**narT (Probable nitrate transporter NarT), Staphylococcus aureus**

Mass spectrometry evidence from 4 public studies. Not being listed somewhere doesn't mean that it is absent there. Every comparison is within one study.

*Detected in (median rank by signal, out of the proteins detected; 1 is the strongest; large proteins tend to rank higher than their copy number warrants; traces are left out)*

cultured cells — #1000 of 1500 (1 study)

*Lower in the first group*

crizotinib (0.5x MIC, 2 h) vs untreated, in S. aureus Newman cultured in TSB: 81× (n=3)
6 µM L15 (5 h) vs DMSO, in Staphylococcus aureus USA300 Lac (JE2) cells: 2× (n=4)
cefazolin (16 µg/mL) vs untreated, in Staphylococcus aureus USA300 JE2 cultures in BHI broth: 1.7× (n=3)